# Zymomonas mobilis ZMO0131 Metallophosphoesterase

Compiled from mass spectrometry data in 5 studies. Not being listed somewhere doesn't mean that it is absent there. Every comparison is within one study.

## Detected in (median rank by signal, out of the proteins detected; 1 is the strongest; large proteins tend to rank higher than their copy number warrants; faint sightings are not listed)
cultured cells — #670 of 1500 (5 studies, 390 to 950)

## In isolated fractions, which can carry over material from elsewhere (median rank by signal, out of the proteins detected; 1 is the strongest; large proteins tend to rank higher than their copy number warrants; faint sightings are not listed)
cultured cells, culture medium — #300 of 1200 (1 study)

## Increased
Zymomonas mobilis ZM4 cultures in minimal glucose medium; oxygen exposure for 120 min vs anaerobic time zero: 1.8-fold (n=3)
cell pellets of Zymomonas mobilis ZM4 expressing Caulobacter crescentus glycosyl hydrolase GH3; cellobiose-adapted growth vs glucose growth: 1.6-fold (n=3)
Zymomonas mobilis ZM4 cells grown in minimal medium with glucose vs Zymomonas mobilis ZM4 cells grown in rich medium with glucose; minimal vs rich medium, anaerobic, growth phase: 1.9-fold (n=3)
Zymomonas mobilis ZM4 cells grown in minimal medium with glucose vs Zymomonas mobilis ZM4 cells grown in rich medium with glucose; minimal vs rich medium, anaerobic, stationary phase: 2.1-fold (n=3)

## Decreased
extracellular fraction (culture supernatant) of Zymomonas mobilis ZM4 expressing Caulobacter crescentus glycosyl hydrolase GH3; cellobiose-adapted growth vs glucose growth: 1.9-fold (n=3)
extracellular fraction (culture supernatant) of Zymomonas mobilis ZM4 expressing Caulobacter crescentus glycosyl hydrolase GH3; sucrose-adapted growth vs glucose growth: 1.8-fold (n=3)
Zymomonas mobilis ZM4 cells grown in rich medium with glucose; aerobic vs anaerobic growth, rich medium, growth phase: 1.7-fold (n=3)
Zymomonas mobilis ZM4 cells grown in rich medium with glucose; aerobic vs anaerobic growth, rich medium, stationary phase: 1.8-fold (n=3)
Zymomonas mobilis ZM4 cultures grown anaerobically; 50% hydrolysate vs minimal medium: 2.8-fold (n=3)
Zymomonas mobilis ZM4 cultures grown anaerobically; 100% hydrolysate vs minimal medium: 7-fold (n=3)
Zymomonas mobilis ZM4 cultures grown anaerobically; 0.15 M isobutanol vs untreated minimal medium: 2-fold (n=4)